Title: J3KMQ6, Protein 5730455P16Rik in Mus musculus

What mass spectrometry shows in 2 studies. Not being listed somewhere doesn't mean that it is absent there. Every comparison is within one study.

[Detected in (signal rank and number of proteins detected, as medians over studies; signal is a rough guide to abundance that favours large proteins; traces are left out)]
- MH22a cells | no. 3100 of 6300 (1 study)
- cortical astrocytes | no. 3300 of 6500 (1 study)
- NSC-34 cells | no. 3400 of 6300 (1 study)
- N9 microglia | no. 3900 of 6300 (1 study)